Mus musculus Cdpf1 (Cysteine-rich DPF motif domain-containing protein 1) [Q8R3A2]

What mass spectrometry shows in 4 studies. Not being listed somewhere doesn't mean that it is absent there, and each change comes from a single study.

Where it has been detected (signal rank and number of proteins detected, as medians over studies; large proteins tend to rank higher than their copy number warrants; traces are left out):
* cultured microglia: no. 4100 of 7000 (1 study)
* IMG microglial cells: no. 5700 of 8300 (1 study)
* embryonic fibroblasts: no. 6300 of 9000 (1 study)

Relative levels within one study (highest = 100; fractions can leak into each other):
* cultured microglia 100, microglia 28, BV-2 cells 9

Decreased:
* LPS and IL-4 (24 h) vs naive, in CD19+ B cells sorted from lymph nodes of adult C57BL/6 mice: quantified only in naive (n=3)
* anti-CD40 (40 h) vs naive, in B cells purified from lymph nodes of adult C57BL/6 mice: quantified only in naive (n=3)
* anti-CD40 + IL-4 (40 h) vs naive, in B cells purified from lymph nodes of adult C57BL/6 mice: 2.2× (n=3)
* anti-IgM + anti-CD40 (40 h) vs naive, in B cells purified from lymph nodes of adult C57BL/6 mice: 2.2× (n=3)